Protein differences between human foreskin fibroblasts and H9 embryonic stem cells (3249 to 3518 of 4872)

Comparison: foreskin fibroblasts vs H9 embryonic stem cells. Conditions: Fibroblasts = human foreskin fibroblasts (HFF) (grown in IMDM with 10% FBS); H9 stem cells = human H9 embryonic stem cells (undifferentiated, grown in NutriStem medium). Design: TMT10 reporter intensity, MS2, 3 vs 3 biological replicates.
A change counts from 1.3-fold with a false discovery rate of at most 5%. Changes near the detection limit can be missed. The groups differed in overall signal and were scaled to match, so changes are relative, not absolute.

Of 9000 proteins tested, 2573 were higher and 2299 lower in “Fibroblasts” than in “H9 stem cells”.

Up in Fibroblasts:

| Symbol | Accession | Protein name | Fold change | Consistent replicates |
| --- | --- | --- | --- | --- |
| RTN4 | Q9NQC3 | Reticulon-4 | 1.6-fold | 3/3 |
| SNAP29 | O95721 | Synaptosomal-associated protein 29 | 1.6-fold | 3/3 |
| YIPF3 | Q9GZM5 | Protein YIPF3 | 1.6-fold | 3/3 |
| MAP4K5 | Q9Y4K4 | Mitogen-activated protein kinase kinase kinase kinase 5 | 1.6-fold | 3/3 |
| TANC1 | Q9C0D5 | Protein TANC1 | 1.6-fold | 3/3 |
| VAMP5 | O95183 | Vesicle-associated membrane protein 5 | 1.6-fold | 3/3 |
| BLVRB | P30043 | Flavin reductase (NADPH) | 1.6-fold | 3/3 |
| ANGPTL2 | Q9UKU9 | Angiopoietin-related protein 2 | 1.6-fold | 3/3 |
| CBFB | Q13951 | Core-binding factor subunit beta | 1.6-fold | 3/3 |
| MGST3 | O14880 | Glutathione S-transferase 3, mitochondrial | 1.6-fold | 3/3 |
| USP40 | Q9NVE5 | Ubiquitin carboxyl-terminal hydrolase 40 | 1.6-fold | 3/3 |
| PPP1R11 | O60927 | E3 ubiquitin-protein ligase PPP1R11 | 1.6-fold | 3/3 |
| TRAPPC9 | Q96Q05 | Trafficking protein particle complex subunit 9 | 1.6-fold | 3/3 |
| HSPA5 | P11021 | Endoplasmic reticulum chaperone BiP | 1.6-fold | 3/3 |
| SLC39A7 | Q92504 | Zinc transporter SLC39A7 | 1.6-fold | 3/3 |
| ZNF148 | Q9UQR1 | Zinc finger protein 148 | 1.6-fold | 3/3 |
| LRPAP1 | P30533 | Alpha-2-macroglobulin receptor-associated protein | 1.6-fold | 3/3 |
| KIAA1958 | Q8N8K9 | Uncharacterized protein KIAA1958 | 1.6-fold | 3/3 |
| RAX | Q9Y2V3 | Retinal homeobox protein Rx | 1.6-fold | 3/3 |
| ABI1 | Q8IZP0 | Abl interactor 1 | 1.6-fold | 3/3 |
| DOP1B | Q9Y3R5 | Protein DOP1B | 1.6-fold | 3/3 |
| HMBOX1 | Q6NT76 | Homeobox-containing protein 1 | 1.6-fold | 3/3 |
| EPM2AIP1 | Q7L775 | EPM2A-interacting protein 1 | 1.6-fold | 3/3 |
| SLC25A51/SLC25A52 | Q9H1U9 | Mitochondrial nicotinamide adenine dinucleotide transporter SLC25A51 | 1.6-fold | 3/3 |
| IGFBP6 | P24592 | Insulin-like growth factor-binding protein 6 | 1.6-fold | 3/3 |
| NAA38 | Q9BRA0 | N-alpha-acetyltransferase 38, NatC auxiliary subunit | 1.6-fold | 3/3 |
| SMPDL3A | Q92484 | Cyclic GMP-AMP phosphodiesterase SMPDL3A | 1.6-fold | 3/3 |
| ACOT11 | Q8WXI4 | Acyl-coenzyme A thioesterase 11 | 1.6-fold | 3/3 |
| OSBPL8 | Q9BZF1 | Oxysterol-binding protein-related protein 8 | 1.6-fold | 3/3 |
| LOXL1 | Q08397 | Lysyl oxidase homolog 1 | 1.6-fold | 3/3 |
| INPPL1 | O15357 | Phosphatidylinositol 3,4,5-trisphosphate 5-phosphatase 2 | 1.6-fold | 3/3 |
| NEK6 | Q9HC98 | Serine/threonine-protein kinase Nek6 | 1.6-fold | 3/3 |
| NIBAN1 | Q9BZQ8 | Protein Niban 1 | 1.6-fold | 3/3 |
| BORCS8 | Q96FH0 | BLOC-1-related complex subunit 8 | 1.6-fold | 3/3 |
| NDUFAF5 | Q5TEU4 | Arginine-hydroxylase NDUFAF5, mitochondrial | 1.6-fold | 3/3 |
| PIP4K2A | P48426 | Phosphatidylinositol 5-phosphate 4-kinase type-2 alpha | 1.6-fold | 3/3 |
| TXNRD2 | Q9NNW7 | Thioredoxin reductase 2, mitochondrial | 1.6-fold | 3/3 |
| CRELD1 | Q96HD1 | Protein disulfide isomerase CRELD1 | 1.6-fold | 3/3 |
| ASAH1 | Q13510 | Acid ceramidase | 1.6-fold | 3/3 |
| MEMO1 | Q9Y316 | Protein MEMO1 | 1.6-fold | 3/3 |
| HSPB8 | Q9UJY1 | Heat shock protein beta-8 | 1.6-fold | 3/3 |
| VPS28 | Q9UK41 | Vacuolar protein sorting-associated protein 28 homolog | 1.6-fold | 3/3 |
| VAT1 | Q99536 | Synaptic vesicle membrane protein VAT-1 homolog | 1.6-fold | 3/3 |
| GNG2 | P59768 | Guanine nucleotide-binding protein G(I)/G(S)/G(O) subunit gamma-2 | 1.6-fold | 3/3 |
| HIVEP1 | P15822 | Zinc finger protein 40 | 1.6-fold | 3/3 |
| PRRC1 | Q96M27 | Protein PRRC1 | 1.6-fold | 3/3 |
| ZEB2 | O60315 | Zinc finger E-box-binding homeobox 2 | 1.6-fold | 3/3 |
| CHP1 | Q99653 | Calcineurin B homologous protein 1 | 1.6-fold | 3/3 |
| SH3GLB1 | Q9Y371 | Endophilin-B1 | 1.6-fold | 3/3 |
| KANK1 | Q14678 | KN motif and ankyrin repeat domain-containing protein 1 | 1.6-fold | 3/3 |
| DENND4A | Q7Z401 | C-myc promoter-binding protein | 1.6-fold | 3/3 |
| KIT | P10721 | Mast/stem cell growth factor receptor Kit | 1.6-fold | 3/3 |
| CARS2 | Q9HA77 | Probable cysteine--tRNA ligase, mitochondrial | 1.6-fold | 3/3 |
| SPIRE1 | Q08AE8 | Protein spire homolog 1 | 1.6-fold | 3/3 |
| C2CD2 | Q9Y426 | C2 domain-containing protein 2 | 1.6-fold | 3/3 |
| GALNT12 | Q8IXK2 | Polypeptide N-acetylgalactosaminyltransferase 12 | 1.6-fold | 3/3 |
| PTPN14 | Q15678 | Tyrosine-protein phosphatase non-receptor type 14 | 1.6-fold | 3/3 |
| LMAN1 | P49257 | Protein ERGIC-53 | 1.6-fold | 3/3 |
| RFK | Q969G6 | Riboflavin kinase | 1.6-fold | 3/3 |
| SPARCL1 | Q14515 | SPARC-like protein 1 | 1.6-fold | 3/3 |
| ZNF414 | Q96IQ9 | Zinc finger protein 414 | 1.6-fold | 3/3 |
| BBS7 | Q8IWZ6 | BBSome complex member BBS7 | 1.6-fold | 3/3 |
| WFS1 | O76024 | Wolframin | 1.6-fold | 3/3 |
| HSPA2 | P54652 | Heat shock-related 70 kDa protein 2 | 1.6-fold | 3/3 |
| STARD3NL | O95772 | STARD3 N-terminal-like protein | 1.6-fold | 3/3 |
| KPNA1 | P52294 | Importin subunit alpha-5 | 1.6-fold | 3/3 |
| DIP2C | Q9Y2E4 | Disco-interacting protein 2 homolog C | 1.6-fold | 3/3 |
| FOXO3 | O43524 | Forkhead box protein O3 | 1.6-fold | 3/3 |
| KIF7 | Q2M1P5 | Kinesin-like protein KIF7 | 1.6-fold | 3/3 |
| ANKRD52 | Q8NB46 | Serine/threonine-protein phosphatase 6 regulatory ankyrin repeat subunit C | 1.6-fold | 3/3 |
| TBC1D20 | Q96BZ9 | TBC1 domain family member 20 | 1.6-fold | 3/3 |
| TMED5 | Q9Y3A6 | Transmembrane emp24 domain-containing protein 5 | 1.6-fold | 3/3 |
| RTCA | O00442 | RNA 3'-terminal phosphate cyclase | 1.6-fold | 3/3 |
| WDR11 | Q9BZH6 | WD repeat-containing protein 11 | 1.6-fold | 3/3 |
| NT5DC3 | Q86UY8 | 5'-nucleotidase domain-containing protein 3 | 1.6-fold | 3/3 |
| WDR45 | Q9Y484 | WD repeat domain phosphoinositide-interacting protein 4 | 1.6-fold | 3/3 |
| DGKQ | P52824 | Diacylglycerol kinase theta | 1.6-fold | 3/3 |
| CNPY4 | Q8N129 | Protein canopy homolog 4 | 1.6-fold | 3/3 |
| AP1M1 | Q9BXS5 | AP-1 complex subunit mu-1 | 1.6-fold | 3/3 |
| TIPRL | O75663 | TIP41-like protein | 1.6-fold | 3/3 |
| PI4K2A | Q9BTU6 | Phosphatidylinositol 4-kinase type 2-alpha | 1.6-fold | 3/3 |
| TSC22D3 | Q99576 | TSC22 domain family protein 3 | 1.6-fold | 3/3 |
| PSME2 | Q9UL46 | Proteasome activator complex subunit 2 | 1.6-fold | 3/3 |
| NCOA4 | Q13772 | Nuclear receptor coactivator 4 | 1.6-fold | 3/3 |
| ITGA1 | P56199 | Integrin alpha-1 | 1.6-fold | 3/3 |
| COL4A2 | P08572 | Collagen alpha-2(IV) chain | 1.6-fold | 3/3 |
| AP2S1 | P53680 | AP-2 complex subunit sigma | 1.6-fold | 3/3 |
| SLC27A4 | Q6P1M0 | Long-chain fatty acid transport protein 4 | 1.6-fold | 3/3 |
| NEDD1 | Q8NHV4 | Protein NEDD1 | 1.6-fold | 3/3 |
| NAT1 | P18440 | Arylamine N-acetyltransferase 1 | 1.6-fold | 3/3 |
| TRADD | Q15628 | Tumor necrosis factor receptor type 1-associated DEATH domain protein | 1.6-fold | 3/3 |
| TOB2 | Q14106 | Protein Tob2 | 1.6-fold | 3/3 |
| KCTD10 | Q9H3F6 | BTB/POZ domain-containing adapter for CUL3-mediated RhoA degradation protein 3 | 1.6-fold | 3/3 |
| PPP1R3D | O95685 | Protein phosphatase 1 regulatory subunit 3D | 1.6-fold | 3/3 |
| LAMTOR2 | Q9Y2Q5 | Ragulator complex protein LAMTOR2 | 1.6-fold | 3/3 |
| PAX2 | Q02962 | Paired box protein Pax-2 | 1.6-fold | 3/3 |
| SH3BP5L | Q7L8J4 | SH3 domain-binding protein 5-like | 1.6-fold | 3/3 |
| VPS50 | Q96JG6 | Syndetin | 1.6-fold | 3/3 |
| NAPG | Q99747 | Gamma-soluble NSF attachment protein | 1.6-fold | 3/3 |
| COG6 | Q9Y2V7 | Conserved oligomeric Golgi complex subunit 6 | 1.6-fold | 3/3 |
| SRA1 | Q9HD15 | Steroid receptor RNA activator 1 | 1.6-fold | 3/3 |
| GAS2L3 | Q86XJ1 | GAS2-like protein 3 | 1.6-fold | 3/3 |
| COPE | O14579 | Coatomer subunit epsilon | 1.6-fold | 3/3 |
| CDR2L | Q86X02 | Cerebellar degeneration-related protein 2-like | 1.6-fold | 3/3 |
| WIPF1 | O43516 | WAS/WASL-interacting protein family member 1 | 1.6-fold | 3/3 |
| ADCY9 | O60503 | Adenylate cyclase type 9 | 1.6-fold | 3/3 |
| AK3 | Q9UIJ7 | GTP:AMP phosphotransferase AK3, mitochondrial | 1.6-fold | 3/3 |
| MICALL1 | Q8N3F8 | MICAL-like protein 1 | 1.6-fold | 3/3 |
| LIPE | Q05469 | Hormone-sensitive lipase | 1.6-fold | 3/3 |
| ZNF852 | Q6ZMS4 | Zinc finger protein 852 | 1.6-fold | 3/3 |
| GPX1 | P07203 | Glutathione peroxidase 1 | 1.6-fold | 3/3 |
| RCN1 | Q15293 | Reticulocalbin-1 | 1.6-fold | 3/3 |
| CAB39 | Q9Y376 | Calcium-binding protein 39 | 1.6-fold | 3/3 |
| DNAJB11 | Q9UBS4 | DnaJ homolog subfamily B member 11 | 1.6-fold | 3/3 |
| AP2A1 | O95782 | AP-2 complex subunit alpha-1 | 1.6-fold | 3/3 |
| RNF146 | Q9NTX7 | E3 ubiquitin-protein ligase RNF146 | 1.6-fold | 3/3 |
| ASCC2 | Q9H1I8 | Activating signal cointegrator 1 complex subunit 2 | 1.6-fold | 3/3 |
| PDCD6IP | Q8WUM4 | Programmed cell death 6-interacting protein | 1.6-fold | 3/3 |
| DNAJB12 | Q9NXW2 | DnaJ homolog subfamily B member 12 | 1.6-fold | 3/3 |
| AP2M1 | Q96CW1 | AP-2 complex subunit mu | 1.6-fold | 3/3 |
| BORCS7 | Q96B45 | BLOC-1-related complex subunit 7 | 1.6-fold | 3/3 |
| SPATA20 | Q8TB22 | Spermatogenesis-associated protein 20 | 1.6-fold | 3/3 |
| DNAJC5 | Q9H3Z4 | DnaJ homolog subfamily C member 5 | 1.6-fold | 3/3 |
| ZFP36L1 | Q07352 | mRNA decay activator protein ZFP36L1 | 1.6-fold | 3/3 |
| GNPTG | Q9UJJ9 | N-acetylglucosamine-1-phosphotransferase subunit gamma | 1.6-fold | 3/3 |
| RNF213 | Q63HN8 | E3 ubiquitin-protein ligase RNF213 | 1.6-fold | 3/3 |
| ZC3H7B | Q9UGR2 | Zinc finger CCCH domain-containing protein 7B | 1.6-fold | 3/3 |
| NUDT19 | A8MXV4 | Acyl-coenzyme A diphosphatase NUDT19 | 1.6-fold | 3/3 |
| SLC30A7 | Q8NEW0 | Zinc transporter 7 | 1.6-fold | 3/3 |
| SERPINH1 | P50454 | Serpin H1 | 1.6-fold | 3/3 |
| ATP2B1 | P20020 | Plasma membrane calcium-transporting ATPase 1 | 1.6-fold | 3/3 |
| SURF4 | O15260 | Surfeit locus protein 4 | 1.6-fold | 3/3 |
| SSH3 | Q8TE77 | Protein phosphatase Slingshot homolog 3 | 1.6-fold | 3/3 |
| WWC3 | Q9ULE0 | Protein WWC3 | 1.6-fold | 3/3 |
| TRIM32 | Q13049 | E3 ubiquitin-protein ligase TRIM32 | 1.6-fold | 3/3 |

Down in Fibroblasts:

| Gene name | Accession | Description | Fold change | Consistent replicates |
| --- | --- | --- | --- | --- |
| PAPOLG | Q9BWT3 | Poly(A) polymerase gamma | 1.4-fold | 3/3 |
| ZWILCH | Q9H900 | Protein zwilch homolog | 1.4-fold | 3/3 |
| LRRC40 | Q9H9A6 | Leucine-rich repeat-containing protein 40 | 1.4-fold | 3/3 |
| RPF1 | Q9H9Y2 | Ribosome production factor 1 | 1.4-fold | 3/3 |
| NOB1 | Q9ULX3 | RNA-binding protein NOB1 | 1.4-fold | 3/3 |
| POLDIP3 | Q9BY77 | Polymerase delta-interacting protein 3 | 1.4-fold | 3/3 |
| SASS6 | Q6UVJ0 | Spindle assembly abnormal protein 6 homolog | 1.4-fold | 3/3 |
| UTP14A | Q9BVJ6 | U3 small nucleolar RNA-associated protein 14 homolog A | 1.4-fold | 3/3 |
| ALDH1B1 | P30837 | Aldehyde dehydrogenase X, mitochondrial | 1.4-fold | 3/3 |
| NOP9 | Q86U38 | Nucleolar protein 9 | 1.4-fold | 3/3 |
| GRB10 | Q13322 | Growth factor receptor-bound protein 10 | 1.4-fold | 3/3 |
| LYPLA2 | O95372 | Acyl-protein thioesterase 2 | 1.4-fold | 3/3 |
| COX7B | P24311 | Cytochrome c oxidase subunit 7B, mitochondrial | 1.4-fold | 3/3 |
| MRS2 | Q9HD23 | Magnesium transporter MRS2 homolog, mitochondrial | 1.4-fold | 3/3 |
| MED24 | O75448 | Mediator of RNA polymerase II transcription subunit 24 | 1.4-fold | 3/3 |
| EXOSC1 | Q9Y3B2 | Exosome complex component CSL4 | 1.4-fold | 3/3 |
| PALB2 | Q86YC2 | Partner and localizer of BRCA2 | 1.4-fold | 3/3 |
| ZRANB2 | O95218 | Zinc finger Ran-binding domain-containing protein 2 | 1.4-fold | 3/3 |
| HAX1 | O00165 | HCLS1-associated protein X-1 | 1.4-fold | 3/3 |
| LSM6 | P62312 | U6 snRNA-associated Sm-like protein LSm6 | 1.4-fold | 3/3 |
| ENSA | O43768 | Alpha-endosulfine | 1.4-fold | 3/3 |
| MED20 | Q9H944 | Mediator of RNA polymerase II transcription subunit 20 | 1.4-fold | 3/3 |
| URB2 | Q14146 | Unhealthy ribosome biogenesis protein 2 homolog | 1.4-fold | 3/3 |
| PCF11 | O94913 | Pre-mRNA cleavage complex 2 protein Pcf11 | 1.4-fold | 3/3 |
| DDX46 | A0A0C4DG89 | Probable ATP-dependent RNA helicase DDX46 | 1.4-fold | 3/3 |
| POLR3H | Q9Y535 | DNA-directed RNA polymerase III subunit RPC8 | 1.4-fold | 3/3 |
| SCAF8 | Q9UPN6 | SR-related and CTD-associated factor 8 | 1.4-fold | 3/3 |
| RFC1 | P35251 | Replication factor C subunit 1 | 1.4-fold | 3/3 |
| LIG1 | P18858 | DNA ligase 1 | 1.4-fold | 3/3 |
| CERS1 | Q5XG75 | Ceramide synthase 1 | 1.4-fold | 3/3 |
| UTP23 | Q9BRU9 | rRNA-processing protein UTP23 homolog | 1.4-fold | 3/3 |
| AQR | O60306 | RNA helicase aquarius | 1.4-fold | 3/3 |
| EXOSC6 | Q5RKV6 | Exosome complex component MTR3 | 1.4-fold | 3/3 |
| RANBP17 | Q9H2T7 | Ran-binding protein 17 | 1.4-fold | 3/3 |
| ELAC2 | Q9BQ52 | Zinc phosphodiesterase ELAC protein 2 | 1.4-fold | 3/3 |
| GTF3C2 | Q8WUA4 | General transcription factor 3C polypeptide 2 | 1.4-fold | 3/3 |
| KSR1 | Q8IVT5 | Kinase suppressor of Ras 1 | 1.4-fold | 3/3 |
| NOMO1 | Q15155 | BOS complex subunit NOMO1 | 1.4-fold | 3/3 |
| GLYR1 | Q49A26 | Cytokine-like nuclear factor N-PAC | 1.4-fold | 3/3 |
| MRPS17 | Q9Y2R5 | Small ribosomal subunit protein uS17m | 1.4-fold | 3/3 |
| ARID1B | Q8NFD5 | AT-rich interactive domain-containing protein 1B | 1.4-fold | 3/3 |
| CASKIN2 | Q8WXE0 | Caskin-2 | 1.4-fold | 3/3 |
| MRPS24 | Q96EL2 | Small ribosomal subunit protein uS3m | 1.4-fold | 3/3 |
| PUF60 | Q9UHX1 | Poly(U)-binding-splicing factor PUF60 | 1.4-fold | 3/3 |
| ARMCX4 | Q5H9R4 | Armadillo repeat-containing X-linked protein 4 | 1.4-fold | 3/3 |
| PDZD4 | Q76G19 | PDZ domain-containing protein 4 | 1.4-fold | 3/3 |
| USP39 | Q53GS9 | Ubiquitin carboxyl-terminal hydrolase 39 | 1.4-fold | 3/3 |
| ZNF655 | Q8N720 | Zinc finger protein 655 | 1.4-fold | 3/3 |
| WEE1 | P30291 | Wee1-like protein kinase | 1.4-fold | 3/3 |
| PHF12 | Q96QT6 | PHD finger protein 12 | 1.4-fold | 3/3 |
| ATL2 | Q8NHH9 | Atlastin-2 | 1.4-fold | 3/3 |
| SGF29 | Q96ES7 | SAGA-associated factor 29 | 1.4-fold | 3/3 |
| FIRRM | Q9NSG2 | FIGNL1-interacting regulator of recombination and mitosis | 1.4-fold | 3/3 |
| RWDD3 | Q9Y3V2 | RWD domain-containing protein 3 | 1.4-fold | 3/3 |
| CPSF1 | Q10570 | Cleavage and polyadenylation specificity factor subunit 1 | 1.4-fold | 3/3 |
| RBM6 | P78332 | RNA-binding protein 6 | 1.4-fold | 3/3 |
| TRMT112 | Q9UI30 | Multifunctional methyltransferase subunit TRM112-like protein | 1.4-fold | 3/3 |
| KRT18 | P05783 | Keratin, type I cytoskeletal 18 | 1.4-fold | 3/3 |
| KLHL26 | Q53HC5 | Kelch-like protein 26 | 1.4-fold | 3/3 |
| STMN2 | Q93045 | Stathmin-2 | 1.4-fold | 3/3 |
| SUMO1 | P63165 | Small ubiquitin-related modifier 1 | 1.4-fold | 3/3 |
| HNRNPA3 | P51991 | Heterogeneous nuclear ribonucleoprotein A3 | 1.4-fold | 3/3 |
| SNW1 | Q13573 | SNW domain-containing protein 1 | 1.4-fold | 3/3 |
| GTF2A1 | P52655 | Transcription initiation factor IIA subunit 1 | 1.4-fold | 3/3 |
| YTHDC1 | J3QR07 | YTH domain-containing family protein | 1.4-fold | 3/3 |
| N4BP3 | O15049 | NEDD4-binding protein 3 | 1.4-fold | 3/3 |
| LLPH | Q9BRT6 | Protein LLP homolog | 1.4-fold | 3/3 |
| ARMC6 | Q6NXE6 | Armadillo repeat-containing protein 6 | 1.4-fold | 3/3 |
| CELF2 | O95319 | CUGBP Elav-like family member 2 | 1.4-fold | 3/3 |
| ANKRD46 | Q86W74 | Ankyrin repeat domain-containing protein 46 | 1.4-fold | 3/3 |
| CHRAC1 | Q9NRG0 | Chromatin accessibility complex protein 1 | 1.4-fold | 3/3 |
| ETNK1 | Q9HBU6 | Ethanolamine kinase 1 | 1.4-fold | 3/3 |
| QRICH1 | Q2TAL8 | Transcriptional regulator QRICH1 | 1.4-fold | 3/3 |
| DHX40 | Q8IX18 | Probable ATP-dependent RNA helicase DHX40 | 1.4-fold | 3/3 |
| SF3B1 | O75533 | Splicing factor 3B subunit 1 | 1.4-fold | 3/3 |
| PRUNE1 | Q86TP1 | Exopolyphosphatase PRUNE1 | 1.4-fold | 3/3 |
| MRPL44 | Q9H9J2 | Large ribosomal subunit protein mL44 | 1.4-fold | 3/3 |
| RBM42 | Q9BTD8 | RNA-binding protein 42 | 1.4-fold | 3/3 |
| FBXO30 | Q8TB52 | F-box only protein 30 | 1.4-fold | 3/3 |
| C16orf87 | Q6PH81 | UPF0547 protein C16orf87 | 1.4-fold | 3/3 |
| ESF1 | Q9H501 | ESF1 homolog | 1.4-fold | 3/3 |
| CDK2AP1 | O14519 | Cyclin-dependent kinase 2-associated protein 1 | 1.4-fold | 3/3 |
| ERH | P84090 | Enhancer of rudimentary homolog | 1.4-fold | 3/3 |
| NUAK2 | Q9H093 | NUAK family SNF1-like kinase 2 | 1.4-fold | 3/3 |
| HSPA9 | P38646 | Stress-70 protein, mitochondrial | 1.4-fold | 3/3 |
| UTP20 | O75691 | Small subunit processome component 20 homolog | 1.4-fold | 3/3 |
| HSP90AB1 | P08238 | Heat shock protein HSP 90-beta | 1.4-fold | 3/3 |
| H2BC19P/H2BC20P | Q6DRA6 | Putative histone H2B type 2-D | 1.4-fold | 3/3 |
| LSM4 | Q9Y4Z0 | U6 snRNA-associated Sm-like protein LSm4 | 1.4-fold | 3/3 |
| PTPN2 | P17706 | Tyrosine-protein phosphatase non-receptor type 2 | 1.4-fold | 3/3 |
| FUBP1 | Q96AE4 | Far upstream element-binding protein 1 | 1.4-fold | 3/3 |
| VIRMA | Q69YN4 | Protein virilizer homolog | 1.4-fold | 3/3 |
| PREX2 | Q70Z35 | Phosphatidylinositol 3,4,5-trisphosphate-dependent Rac exchanger 2 protein | 1.4-fold | 3/3 |
| MTHFD1L | Q6UB35 | Monofunctional C1-tetrahydrofolate synthase, mitochondrial | 1.4-fold | 3/3 |
| RBM34 | P42696 | RNA-binding protein 34 | 1.4-fold | 3/3 |
| RIOX1 | Q9H6W3 | Ribosomal oxygenase 1 | 1.4-fold | 3/3 |
| MRM1 | Q6IN84 | rRNA methyltransferase 1, mitochondrial | 1.4-fold | 3/3 |
| PUM3 | Q15397 | Pumilio homolog 3 | 1.4-fold | 3/3 |
| PRKAA2 | P54646 | 5'-AMP-activated protein kinase catalytic subunit alpha-2 | 1.4-fold | 3/3 |
| WDR46 | O15213 | WD repeat-containing protein 46 | 1.4-fold | 3/3 |
| GFER | P55789 | FAD-linked sulfhydryl oxidase ALR | 1.4-fold | 3/3 |
| STARD4 | Q96DR4 | StAR-related lipid transfer protein 4 | 1.4-fold | 3/3 |
| NFYB | P25208 | Nuclear transcription factor Y subunit beta | 1.4-fold | 3/3 |
| HDHD5 | Q9BXW7 | Haloacid dehalogenase-like hydrolase domain-containing 5 | 1.4-fold | 3/3 |
| TAF4 | O00268 | Transcription initiation factor TFIID subunit 4 | 1.4-fold | 3/3 |
| MED4 | Q9NPJ6 | Mediator of RNA polymerase II transcription subunit 4 | 1.4-fold | 3/3 |
| WDR62 | O43379 | WD repeat-containing protein 62 | 1.4-fold | 3/3 |
| MRPS23 | Q9Y3D9 | Small ribosomal subunit protein mS23 | 1.4-fold | 3/3 |
| TK1 | P04183 | Thymidine kinase, cytosolic | 1.4-fold | 3/3 |
| ZNF644 | Q9H582 | Zinc finger protein 644 | 1.4-fold | 3/3 |
| CAD | P27708 | Multifunctional protein CAD | 1.4-fold | 3/3 |
| NVL | O15381 | Nuclear valosin-containing protein-like | 1.4-fold | 3/3 |
| EAPP | Q56P03 | E2F-associated phosphoprotein | 1.4-fold | 3/3 |
| CPSF2 | Q9P2I0 | Cleavage and polyadenylation specificity factor subunit 2 | 1.4-fold | 3/3 |
| CCAR1 | Q8IX12 | Cell division cycle and apoptosis regulator protein 1 | 1.4-fold | 3/3 |
| SOX4 | Q06945 | Transcription factor SOX-4 | 1.4-fold | 3/3 |
| TMEM223 | A0PJW6 | Transmembrane protein 223 | 1.4-fold | 3/3 |
| EXOSC8 | Q96B26 | Exosome complex component RRP43 | 1.4-fold | 3/3 |
| SMARCD2 | Q92925 | SWI/SNF-related matrix-associated actin-dependent regulator of chromatin subfamily D member 2 | 1.4-fold | 3/3 |
| SUGT1 | Q9Y2Z0 | Protein SGT1 homolog | 1.4-fold | 3/3 |
| PPIH | O43447 | Peptidyl-prolyl cis-trans isomerase H | 1.4-fold | 3/3 |
| VWA5A | O00534 | von Willebrand factor A domain-containing protein 5A | 1.4-fold | 3/3 |
| FAM83B | Q5T0W9 | Protein FAM83B | 1.4-fold | 3/3 |
| CA2 | P00918 | Carbonic anhydrase 2 | 1.4-fold | 3/3 |
| GTSE1 | Q9NYZ3 | G2 and S phase-expressed protein 1 | 1.4-fold | 3/3 |
| TET1 | Q8NFU7 | Methylcytosine dioxygenase TET1 | 1.4-fold | 3/3 |
| NAP1L4 | Q99733 | Nucleosome assembly protein 1-like 4 | 1.4-fold | 3/3 |
| PHB1 | P35232 | Prohibitin 1 | 1.4-fold | 3/3 |
| YY1AP1 | Q9H869 | YY1-associated protein 1 | 1.4-fold | 3/3 |
| KYAT3 | Q6YP21 | Kynurenine--oxoglutarate transaminase 3 | 1.4-fold | 3/3 |
| GGA2 | Q9UJY4 | ADP-ribosylation factor-binding protein GGA2 | 1.4-fold | 3/3 |
| CDK1 | P06493 | Cyclin-dependent kinase 1 | 1.4-fold | 3/3 |
| MDC1 | Q14676 | Mediator of DNA damage checkpoint protein 1 | 1.4-fold | 3/3 |
| COPG2 | Q9UBF2 | Coatomer subunit gamma-2 | 1.4-fold | 3/3 |
| CCDC59 | Q9P031 | Thyroid transcription factor 1-associated protein 26 | 1.4-fold | 3/3 |